# Homo sapiens ZNF493 – Zinc finger protein 493

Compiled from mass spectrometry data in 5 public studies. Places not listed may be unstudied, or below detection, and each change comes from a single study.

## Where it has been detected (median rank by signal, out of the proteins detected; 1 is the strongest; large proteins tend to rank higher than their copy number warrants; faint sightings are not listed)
  T-ALL cells	no. 5100 of 7500 (1 study)
  SEM cells	no. 5600 of 8100 (1 study)
  Merkel cell carcinoma xenograft tumor (Homo sapiens with Mus musculus)	no. 6500 of 11000 (1 study)

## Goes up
  human Ff-I01 iPSCs differentiated into hepatocyte-like cells in 2D culture | day 9 of differentiation vs day 0 iPSCs | 2x (n=3)
  human Ff-I01 iPSCs differentiated into hepatocyte-like cells in 2D culture | day 11 of differentiation vs day 0 iPSCs | 2.3x (n=3)
  human Ff-I01 iPSCs differentiated into hepatocyte-like cells in 2D culture | day 13 of differentiation vs day 0 iPSCs | 1.8x (n=3)

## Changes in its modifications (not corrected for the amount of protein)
  T46 and/or T49 phosphorylation (Q6ZR52): human WM239a melanoma cells stably transfected with empty vector | 100 nM trametinib (2 h) vs DMSO | 44x higher (n=4)